Oxygen-evolving enhancer protein 2, chloroplastic (PSBP), Chlamydomonas reinhardtii

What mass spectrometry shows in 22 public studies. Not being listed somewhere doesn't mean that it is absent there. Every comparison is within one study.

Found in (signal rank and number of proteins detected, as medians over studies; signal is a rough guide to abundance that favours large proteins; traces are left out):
• cultured cells [rank 9 of 2600 (18 studies, middle half 5 to 13)]

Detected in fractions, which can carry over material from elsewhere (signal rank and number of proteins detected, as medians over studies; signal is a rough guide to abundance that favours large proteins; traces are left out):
• cultured cells, thylakoids [rank 5 of 2200 (1 study)]
• cultured cells, membranes [rank 14 of 1800 (1 study)]
• cultured cells, thylakoid membranes [rank 14 of 1300 (1 study)]
• cilia [rank 160 of 1100 (1 study)]
• thylakoids, BN-PAGE gel region [rank 150 of 820 (1 study)]

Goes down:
• Chlamydomonas reinhardtii CC-4349 cells grown photoautotrophically; very low CO2 (24 h) vs high CO2, in wild type: 1.5-fold (n=6)

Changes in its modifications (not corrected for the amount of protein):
• S169 phosphorylation (P11471): Chlamydomonas reinhardtii cells grown photoautotrophically in TP medium (strains CC-124, CC-125 and CC-4375 IFT46::YFP); high light for 24 h vs normal light: quantified only in normal light (n=12)